== GLYMA_14G201700, Peroxidase, Glycine max ==

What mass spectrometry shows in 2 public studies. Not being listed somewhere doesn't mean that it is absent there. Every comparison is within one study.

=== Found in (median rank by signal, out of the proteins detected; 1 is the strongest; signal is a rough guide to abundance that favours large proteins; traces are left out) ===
  root; #1500 of 5500 (1 study)
  radicle; #1300 of 3100 (1 study)

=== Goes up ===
  roots including hypocotyl of 4-day-old soybean seedlings, cultivar Enrei | flooding (2 days) vs non-flooded, in wild type | 1.9× (n=3)
  roots including hypocotyl of 4-day-old soybean seedlings, flooding-tolerant mutant line | flooding (2 days) vs non-flooded, in mutant line | 1.7× (n=3)

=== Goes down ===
  radicles of germinating soybean seeds | 50 mM CaCl2 vs water | 6.9× (n=3)